# Sus scrofa NAA25 N-alpha-acetyltransferase 25, NatB auxiliary subunit

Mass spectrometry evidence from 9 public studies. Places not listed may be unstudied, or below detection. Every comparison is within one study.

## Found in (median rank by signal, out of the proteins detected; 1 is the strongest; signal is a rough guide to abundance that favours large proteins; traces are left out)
pancreas  rank 2000 of 6500 (2 studies, 1800 to 2100)
pancreatic ductal organoids  rank 2300 of 8300 (1 study)
IPEC-J2 cells  rank 1300 of 2000 (1 study)
anterior pituitary cells  rank 2800 of 6400 (1 study)
proximal colon  rank 2100 of 3500 (1 study)
liver  rank 2900 of 5600 (1 study)
pituitary gland  rank 3100 of 6400 (1 study)
lung  rank 3300 of 6100 (1 study)